# Homo sapiens JPH4 – Junctophilin-4

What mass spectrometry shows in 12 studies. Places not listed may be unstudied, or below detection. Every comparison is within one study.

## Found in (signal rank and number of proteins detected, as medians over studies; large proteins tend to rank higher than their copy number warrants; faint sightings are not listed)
  iPSC-derived dopaminergic neurons | rank 2800 of 8800 (1 study)
  prefrontal cortex | rank 3600 of 8500 (1 study)
  CA1 region of hippocampus | rank 3100 of 5300 (1 study)
  dentate gyrus | rank 3000 of 4900 (1 study)
  hippocampus | rank 3100 of 5300 (1 study)
  Mast97 cells | rank 4400 of 8700 (1 study)
  blastocyst | rank 3600 of 5800 (1 study)
  KCNR cells | rank 4800 of 8700 (1 study)
  MAST109 cells | rank 4900 of 8700 (1 study)
  white matter | rank 4400 of 6900 (1 study)
  SH-SY5Y cells | rank 5300 of 8700 (1 study)
  HT-1080 cells | rank 5700 of 8200 (1 study)

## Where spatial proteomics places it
  plasma membrane | U2OS cells
  nucleus (UniProt gives cell membrane and endoplasmic reticulum) | iNeurons

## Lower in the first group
  embryoid body differentiation vs undifferentiated stem cells [embryoid bodies differentiated from human H9 embryonic stem cells vs human H9 embryonic stem cells]: 1.5× (n=3)
  NCGC-6782 (1 µM, 24 h) vs DMSO [human HT-1080 cells]: 1.9× (n=4)
  iPSC 201B7 vs parental dermal fibroblasts [human induced pluripotent stem cells 201B7 vs human dermal fibroblasts HDF1388 in culture]: 15× (n=3)